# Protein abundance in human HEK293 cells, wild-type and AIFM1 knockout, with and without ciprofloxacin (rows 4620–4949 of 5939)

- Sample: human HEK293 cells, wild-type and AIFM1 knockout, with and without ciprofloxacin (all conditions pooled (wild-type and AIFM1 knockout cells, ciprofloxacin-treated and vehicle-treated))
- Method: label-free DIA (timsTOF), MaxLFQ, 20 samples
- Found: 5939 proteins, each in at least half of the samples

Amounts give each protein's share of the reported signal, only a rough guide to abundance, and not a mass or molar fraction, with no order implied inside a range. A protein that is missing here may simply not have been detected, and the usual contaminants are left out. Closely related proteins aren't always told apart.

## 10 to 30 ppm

| Gene | Name |
| --- | --- |
| AASDH | Beta-alanine-activating enzyme |
| ABCD1 | ATP-binding cassette sub-family D member 1 |
| ABL1 | Tyrosine-protein kinase ABL1 |
| ACAD8 | Isobutyryl-CoA dehydrogenase, mitochondrial |
| ADAT3 | Probable inactive tRNA-specific adenosine deaminase-like protein 3 |
| ADCY6 | Adenylate cyclase type 6 |
| AFTPH | Aftiphilin |
| AGO3 | Protein argonaute-3 |
| AKAP17A | A-kinase anchor protein 17A |
| ALG11 | GDP-Man:Man(3)GlcNAc(2)-PP-Dol alpha-1,2-mannosyltransferase |
| ALKBH3 | Alpha-ketoglutarate-dependent dioxygenase alkB homolog 3 |
| ALMS1 | Centrosome-associated protein ALMS1 |
| ALYREF | THO complex subunit 4 |
| ANGEL1 | Protein angel homolog 1 |
| ANKRD50 | Ankyrin repeat domain-containing protein 50 |
| ANXA4 | Annexin A4 |
| AP4E1 | AP-4 complex subunit epsilon-1 |
| AP5M1 | AP-5 complex subunit mu-1 |
| APC | Adenomatous polyposis coli protein |
| ARHGAP21 | Rho GTPase-activating protein 21 |
| ARHGEF10 | Rho guanine nucleotide exchange factor 10 |
| ARHGEF16 | Rho guanine nucleotide exchange factor 16 |
| ARHGEF6 | Rho guanine nucleotide exchange factor 6 |
| ARL5B | ADP-ribosylation factor-like protein 5B |
| ARMC10 | Armadillo repeat-containing protein 10 |
| ARMC8 | Armadillo repeat-containing protein 8 |
| ASF1A | Histone chaperone ASF1A |
| ATP13A3 | Polyamine-transporting ATPase 13A3 |
| ATP2B2 | Plasma membrane calcium-transporting ATPase 2 |
| ATP6V1F | V-type proton ATPase subunit F |
| AZI2 | 5-azacytidine-induced protein 2 |
| BLTP2 | Bridge-like lipid transfer protein family member 2 |
| BMP2K | BMP-2-inducible protein kinase |
| CACTIN | Splicing factor Cactin |
| CAPN15 | Calpain-15 |
| CCNYL1 | Cyclin-Y-like protein 1 |
| CDH1 | Cadherin-1 |
| CEP164 | Centrosomal protein of 164 kDa |
| CEP192 | Centrosomal protein of 192 kDa |
| CEP250 | Centrosome-associated protein CEP250 |
| CHD6 | Chromodomain-helicase-DNA-binding protein 6 |
| CHTF8 | Chromosome transmission fidelity protein 8 homolog |
| CLEC16A | Protein CLEC16A |
| CLK3 | Dual specificity protein kinase CLK3 |
| CNOT11 | CCR4-NOT transcription complex subunit 11 |
| CNOT6 | CCR4-NOT transcription complex subunit 6 |
| COA1 | Cytochrome c oxidase assembly factor 1 homolog |
| COA3 | Cytochrome c oxidase assembly factor 3 homolog, mitochondrial |
| COL18A1 | Collagen alpha-1(XVIII) chain |
| COQ6 | Ubiquinone biosynthesis monooxygenase COQ6, mitochondrial |
| CSPP1 | Centrosome and spindle pole-associated protein 1 |
| CSTF2T | Cleavage stimulation factor subunit 2 tau variant |
| CTIF | CBP80/20-dependent translation initiation factor |
| CUL4A | Cullin-4A |
| DAB2 | Disabled homolog 2 |
| DHX33 | ATP-dependent RNA helicase DHX33 |
| DIPK1B | Divergent protein kinase domain 1B |
| DIRAS1 | GTP-binding protein Di-Ras1 |
| DLG3 | Disks large homolog 3 |
| DOCK9 | Dedicator of cytokinesis protein 9 |
| DOP1A | Protein DOP1A |
| DOP1B | Protein DOP1B |
| DSTYK | Dual serine/threonine and tyrosine protein kinase |
| DXO | Decapping and exoribonuclease protein |
| DYNC2I1 | Cytoplasmic dynein 2 intermediate chain 1 |
| EGFR | Epidermal growth factor receptor |
| EIF2AK3 | Eukaryotic translation initiation factor 2-alpha kinase 3 |
| ENPP1 | Ectonucleotide pyrophosphatase/phosphodiesterase family member 1 |
| ENPP4 | Bis(5'-adenosyl)-triphosphatase ENPP4 |
| EPB41L5 | Band 4.1-like protein 5 |
| EPN2 | Epsin-2 |
| EXOG | Nuclease EXOG, mitochondrial |
| EXT2 | Exostosin-2 |
| EXTL3 | Exostosin-like 3 |
| FAAP100 | Fanconi anemia core complex-associated protein 100 |
| FAM135A | Protein FAM135A |
| FAM76A | Protein FAM76A |
| FAM98A | Protein FAM98A |
| FANCB | Fanconi anemia group B protein |
| FANCG | Fanconi anemia group G protein |
| FARP2 | FERM, ARHGEF and pleckstrin domain-containing protein 2 |
| FARS2 | Phenylalanine--tRNA ligase, mitochondrial |
| FASTKD1 | FAST kinase domain-containing protein 1, mitochondrial |
| FBXL3 | F-box/LRR-repeat protein 3 |
| FBXO17 | F-box only protein 17 |
| FEM1B | Protein fem-1 homolog B |
| FLRT3 | Leucine-rich repeat transmembrane protein FLRT3 |
| FMR1 | Fragile X messenger ribonucleoprotein 1 |
| FNBP1 | Formin-binding protein 1 |
| FYN | Tyrosine-protein kinase Fyn |
| GALNT16 | Polypeptide N-acetylgalactosaminyltransferase 16 |
| GATAD2B | Transcriptional repressor p66-beta |
| GGA3 | ADP-ribosylation factor-binding protein GGA3 |
| GLCCI1 | Glucocorticoid-induced transcript 1 protein |
| GLYR1 | Cytokine-like nuclear factor N-PAC |
| GMEB1 | Glucocorticoid modulatory element-binding protein 1 |
| GOLM2 | Protein GOLM2 |
| GPAM | Glycerol-3-phosphate acyltransferase 1, mitochondrial |
| GRAMD1A | Protein Aster-A |
| GRIP1 | Glutamate receptor-interacting protein 1 |
| GSDME | Gasdermin-E |
| GSTK1 | Glutathione S-transferase kappa 1 |
| GSTM2 | Glutathione S-transferase Mu 2 |
| GTPBP8 | GTP-binding protein 8 |
| GUK1 | Guanylate kinase |
| HACE1 | E3 ubiquitin-protein ligase HACE1 |
| HAUS8 | HAUS augmin-like complex subunit 8 |
| HEMK2 | Methyltransferase HEMK2 |
| HOMER1 | Homer protein homolog 1 |
| HPS3 | BLOC-2 complex member HPS3 |
| HS2ST1 | Heparan sulfate 2-O-sulfotransferase 1 |
| HSP90AA2P | Heat shock protein HSP 90-alpha A2 |
| IFIT5 | Interferon-induced protein with tetratricopeptide repeats 5 |
| IFRD2 | Interferon-related developmental regulator 2 |
| INPP5B | Type II inositol 1,4,5-trisphosphate 5-phosphatase |
| IRAK4 | Interleukin-1 receptor-associated kinase 4 |
| IRF2BPL | Probable E3 ubiquitin-protein ligase IRF2BPL |
| IRS2 | Insulin receptor substrate 2 |
| IST1 | IST1 homolog |
| ISY1 | Pre-mRNA-splicing factor ISY1 homolog |
| ITPR1 | Inositol 1,4,5-trisphosphate-gated calcium channel ITPR1 |
| JADE3 | Protein Jade-3 |
| JMJD4 | 2-oxoglutarate and iron-dependent oxygenase JMJD4 |
| JUP | Junction plakoglobin |
| KAZN | Kazrin |
| KBTBD4 | Kelch repeat and BTB domain-containing protein 4 |
| KDM6A | Lysine-specific demethylase 6A |
| KHNYN | Protein KHNYN |
| KIAA1217 | Sickle tail protein homolog |
| KIF22 | Kinesin-like protein KIF22 |
| KLHDC2 | Kelch domain-containing protein 2 |
| KLHL18 | Kelch-like protein 18 |
| L3MBTL2 | Lethal(3)malignant brain tumor-like protein 2 |
| LAMB2 | Laminin subunit beta-2 |
| LIMA1 | LIM domain and actin-binding protein 1 |
| LIN54 | Protein lin-54 homolog |
| LRCH2 | Leucine-rich repeat and calponin homology domain-containing protein 2 |
| LRCH4 | Leucine-rich repeat and calponin homology domain-containing protein 4 |
| LRIG2 | Leucine-rich repeats and immunoglobulin-like domains protein 2 |
| LRP5 | Low-density lipoprotein receptor-related protein 5 |
| LRRC14 | Leucine-rich repeat-containing protein 14 |
| LRRC4B | Leucine-rich repeat-containing protein 4B |
| MAD2L2 | Mitotic spindle assembly checkpoint protein MAD2B |
| MALT1 | Mucosa-associated lymphoid tissue lymphoma translocation protein 1 |
| MAN1A2 | Mannosyl-oligosaccharide 1,2-alpha-mannosidase IB |
| MAN2B1 | Lysosomal alpha-mannosidase |
| MANBA | Beta-mannosidase |
| MANSC1 | MANSC domain-containing protein 1 |
| MAP4K3 | Mitogen-activated protein kinase kinase kinase kinase 3 |
| MAPKAPK3 | MAP kinase-activated protein kinase 3 |
| MEA1 | Male-enhanced antigen 1 |
| MGA | MAX gene-associated protein |
| MGRN1 | E3 ubiquitin-protein ligase MGRN1 |
| Mgu | Uroporphyrinogen-III synthase |
| MIB1 | E3 ubiquitin-protein ligase MIB1 |
| MINDY1 | Ubiquitin carboxyl-terminal hydrolase MINDY-1 |
| MOB4 | MOB-like protein phocein |
| MOCOS | Molybdenum cofactor sulfurase |
| MPC1 | Mitochondrial pyruvate carrier 1 |
| MRPL11 | Large ribosomal subunit protein uL11m |
| MRPL43 | Large ribosomal subunit protein mL43 |
| MTFR1L | Mitochondrial fission regulator 1-like |
| MTMR12 | Myotubularin-related protein 12 |
| MTX2 | Metaxin-2 |
| N4BP1 | NEDD4-binding protein 1 |
| NAA40 | N-alpha-acetyltransferase 40 |
| NAGLU | Alpha-N-acetylglucosaminidase |
| NCOA2 | Nuclear receptor coactivator 2 |
| NDE1 | Nuclear distribution protein nudE homolog 1 |
| NDOR1 | NADPH-dependent diflavin oxidoreductase 1 |
| NDUFB8 | NADH dehydrogenase [ubiquinone] 1 beta subcomplex subunit 8, mitochondrial |
| NFATC1 | Nuclear factor of activated T-cells, cytoplasmic 1 |
| NHSL1 | NHS-like protein 1 |
| NIN | Ninein |
| NOC4L | Nucleolar complex protein 4 homolog |
| NOL10 | Nucleolar protein 10 |
| NPRL3 | GATOR1 complex protein NPRL3 |
| NR2C2AP | Nuclear receptor 2C2-associated protein |
| NSA2 | Ribosome biogenesis protein NSA2 homolog |
| NSD1 | Histone-lysine N-methyltransferase, H3 lysine-36 specific |
| NT5C3A | Cytosolic 5'-nucleotidase 3A |
| NUDT16L1 | Tudor-interacting repair regulator protein |
| NUFIP1 | FMR1-interacting protein NUFIP1 |
| NUP35 | Nucleoporin NUP35 |
| NUP58 | Nucleoporin p58/p45 |
| P3H3 | Prolyl 3-hydroxylase 3 |
| P3H4 | Endoplasmic reticulum protein SC65 |
| PAAT | ATPase PAAT |
| PAGR1 | PAXIP1-associated glutamate-rich protein 1 |
| PAIP1 | Polyadenylate-binding protein-interacting protein 1 |
| PALM2AKAP2 | PALM2-AKAP2 fusion protein |
| PARVA | Alpha-parvin |
| PAXBP1 | PAX3- and PAX7-binding protein 1 |
| PBRM1 | Protein polybromo-1 |
| PCDH7 | Protocadherin-7 |
| PEAK1 | Inactive tyrosine-protein kinase PEAK1 |
| PFDN5 | Prefoldin subunit 5 |
| PGAP4 | GPI-N-acetylgalactosamine transferase PGAP4 |
| PHAF1 | Phagosome assembly factor 1 |
| PHYHD1 | Phytanoyl-CoA dioxygenase domain-containing protein 1 |
| PIGA | Phosphatidylinositol N-acetylglucosaminyltransferase subunit A |
| PKMYT1 | Membrane-associated tyrosine- and threonine-specific cdc2-inhibitory kinase |
| PKP4 | Plakophilin-4 |
| PLCL2 | Inactive phospholipase C-like protein 2 |
| PLEKHF1 | Pleckstrin homology domain-containing family F member 1 |
| PLEKHG4 | Puratrophin-1 |
| PLEKHH3 | Pleckstrin homology domain-containing family H member 3 |
| PLXNB2 | Plexin-B2 |
| PNPLA2 | Patatin-like phospholipase domain-containing protein 2 |
| POMGNT1 | Protein O-linked-mannose beta-1,2-N-acetylglucosaminyltransferase 1 |
| POP4 | Ribonuclease P protein subunit p29 |
| PPP1R13B | Apoptosis-stimulating of p53 protein 1 |
| PPP2R1B | Serine/threonine-protein phosphatase 2A 65 kDa regulatory subunit A beta isoform |
| PRKAB2 | 5'-AMP-activated protein kinase subunit beta-2 |
| PRKAR1B | cAMP-dependent protein kinase type I-beta regulatory subunit |
| PSEN2 | Presenilin-2 |
| PSME4 | Proteasome activator complex subunit 4 |
| PTCD1 | Pentatricopeptide repeat-containing protein 1, mitochondrial |
| PTGES2 | Prostaglandin E synthase 2 |
| PUM2 | Pumilio homolog 2 |
| PUS7L | Pseudouridylate synthase PUS7L |
| PXK | PX domain-containing protein kinase-like protein |
| PYROXD1 | Pyridine nucleotide-disulfide oxidoreductase domain-containing protein 1 |
| R3HCC1 | R3H and coiled-coil domain-containing protein 1 |
| R3HCC1L | Coiled-coil domain-containing protein R3HCC1L |
| RAB34 | Ras-related protein Rab-34 |
| RABEP2 | Rab GTPase-binding effector protein 2 |
| RADIL | Ras-associating and dilute domain-containing protein |
| RALY | RNA-binding protein Raly |
| RAVER2 | Ribonucleoprotein PTB-binding 2 |
| RBM19 | Probable RNA-binding protein 19 |
| RBM34 | RNA-binding protein 34 |
| RBM42 | RNA-binding protein 42 |
| RBPMS | RNA-binding protein with multiple splicing |
| RBSN | Rabenosyn-5 |
| RING1 | E3 ubiquitin-protein ligase RING1 |
| RLIM | E3 ubiquitin-protein ligase RLIM |
| RMC1 | Regulator of MON1-CCZ1 complex |
| RNASET2 | Ribonuclease T2 |
| RPP40 | Ribonuclease P protein subunit p40 |
| RSPRY1 | RING finger and SPRY domain-containing protein 1 |
| RTTN | Rotatin |
| SAMD1 | Sterile alpha motif domain-containing protein 1 |
| SASS6 | Spindle assembly abnormal protein 6 homolog |
| SCAMP1 | Secretory carrier-associated membrane protein 1 |
| SCAPER | S phase cyclin A-associated protein in the endoplasmic reticulum |
| SDC4 | Syndecan-4 |
| SENP1 | Sentrin-specific protease 1 |
| SEPHS1 | Selenide, water dikinase 1 |
| SERAC1 | Protein SERAC1 |
| SESN1 | Sestrin-1 |
| SESTD1 | SEC14 domain and spectrin repeat-containing protein 1 |
| SGPP1 | Sphingosine-1-phosphate phosphatase 1 |
| SGTA | Small glutamine-rich tetratricopeptide repeat-containing protein alpha |
| SH3GL3 | Endophilin-A3 |
| SLC20A1 | Sodium-dependent phosphate transporter 1 |
| SLC20A2 | Sodium-dependent phosphate transporter 2 |
| SLC25A40 | Mitochondrial glutathione transporter SLC25A40 |
| SLC39A11 | Zinc transporter ZIP11 |
| SLITRK5 | SLIT and NTRK-like protein 5 |
| SLU7 | Pre-mRNA-splicing factor SLU7 |
| SMPDL3B | Acid sphingomyelinase-like phosphodiesterase 3b |
| SNX33 | Sorting nexin-33 |
| SPCS2 | Signal peptidase complex subunit 2 |
| SREBF2 | Sterol regulatory element-binding protein 2 |
| SRP19 | Signal recognition particle 19 kDa protein |
| SSX2IP | Afadin- and alpha-actinin-binding protein |
| STARD10 | START domain-containing protein 10 |
| STK17B | Serine/threonine-protein kinase 17B |
| SUN1 | SUN domain-containing protein 1 |
| SYAP1 | Synapse-associated protein 1 |
| SYNE2 | Nesprin-2 |
| TACC3 | Transforming acidic coiled-coil-containing protein 3 |
| TADA1 | Transcriptional adapter 1 |
| TAF1B | TATA box-binding protein-associated factor RNA polymerase I subunit B |
| TAF3 | Transcription initiation factor TFIID subunit 3 |
| TANC2 | Protein TANC2 |
| TAP1 | Antigen peptide transporter 1 |
| TAPT1 | Transmembrane anterior posterior transformation protein 1 homolog |
| TARBP2 | RISC-loading complex subunit TARBP2 |
| TBC1D22A | TBC1 domain family member 22A |
| TDP1 | Tyrosyl-DNA phosphodiesterase 1 |
| TENT2 | Poly(A) RNA polymerase GLD2 |
| TGFBR3 | Transforming growth factor beta receptor type 3 |
| THEMIS2 | Protein THEMIS2 |
| TIMP3 | Metalloproteinase inhibitor 3 |
| TMEM181 | Transmembrane protein 181 |
| TMEM63B | Mechanosensitive cation channel TMEM63B |
| TMEM65 | Transmembrane protein 65 |
| TNRC6B | Trinucleotide repeat-containing gene 6B protein |
| TNS3 | Tensin-3 |
| TOR1A | Torsin-1A |
| TP73 | Tumor protein p73 |
| TPP1 | Tripeptidyl-peptidase 1 |
| TPRKB | EKC/KEOPS complex subunit TPRKB |
| TRIM71 | E3 ubiquitin-protein ligase TRIM71 |
| TRMT61A | tRNA (adenine(58)-N(1))-methyltransferase catalytic subunit TRMT61A |
| TRPC4AP | Short transient receptor potential channel 4-associated protein |
| TRPM4 | Transient receptor potential cation channel subfamily M member 4 |
| TSEN2 | tRNA-splicing endonuclease subunit Sen2 |
| TTLL4 | Tubulin monoglutamylase TTLL4 |
| TUBGCP5 | Gamma-tubulin complex component 5 |
| TWNK | Twinkle mtDNA helicase |
| TXNDC16 | Thioredoxin domain-containing protein 16 |
| UBE2J1 | Ubiquitin-conjugating enzyme E2 J1 |
| UBN2 | Ubinuclein-2 |
| UEVLD | Ubiquitin-conjugating enzyme E2 variant 3 |
| UGGT2 | UDP-glucose:glycoprotein glucosyltransferase 2 |
| UNC5B | Netrin receptor UNC5B |
| UNG | Uracil-DNA glycosylase |
| USP38 | Ubiquitin carboxyl-terminal hydrolase 38 |
| USP54 | Ubiquitin carboxyl-terminal hydrolase 54 |
| USP9Y | Ubiquitin carboxyl-terminal hydrolase 9Y |
| UTP14A | U3 small nucleolar RNA-associated protein 14 homolog A |
| UTP3 | Something about silencing protein 10 |
| UTP6 | U3 small nucleolar RNA-associated protein 6 homolog |
| VIRMA | Protein virilizer homolog |
| VPS54 | Vacuolar protein sorting-associated protein 54 |
| VRK1 | Serine/threonine-protein kinase VRK1 |
| WHR1 | Winged helix repair factor 1 |
| ZBTB18 | Zinc finger and BTB domain-containing protein 18 |
| ZBTB43 | Zinc finger and BTB domain-containing protein 43 |
| ZC3H14 | Zinc finger CCCH domain-containing protein 14 |
| ZC3H8 | Zinc finger CCCH domain-containing protein 8 |
| ZDHHC13 | Palmitoyltransferase ZDHHC13 |
| ZER1 | Protein zer-1 homolog |
| ZMYM3 | Zinc finger MYM-type protein 3 |
| ZNF131 | Zinc finger protein 131 |
| ZNF521 | Zinc finger protein 521 |
| ZNF8 | Zinc finger protein 8 |